== Arabidopsis thaliana At4g27020 – AT4g27020/F10M23_360 ==

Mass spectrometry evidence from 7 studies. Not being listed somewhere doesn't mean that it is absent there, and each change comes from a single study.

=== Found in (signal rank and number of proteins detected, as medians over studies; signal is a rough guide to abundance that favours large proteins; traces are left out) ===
  dry seed [rank 1300 of 2800 (1 study)]
  root [rank 2900 of 7800 (2 studies, 2400 to 3300)]
  seedling [rank 2800 of 5600 (2 studies, 2600 to 2900)]
  leaf [rank 2500 of 3700 (1 study)]
  seed [rank 4800 of 7800 (1 study)]

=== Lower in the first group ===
  seeds of Arabidopsis thaliana accession Col-0; imbibed (48 h) vs after-ripened seeds, monosomal fraction: 3.6-fold (n=3)
  seeds of Arabidopsis thaliana accession Cvi-0; imbibed (48 h) vs after-ripened seeds, monosomal fraction: 2.6-fold (n=3)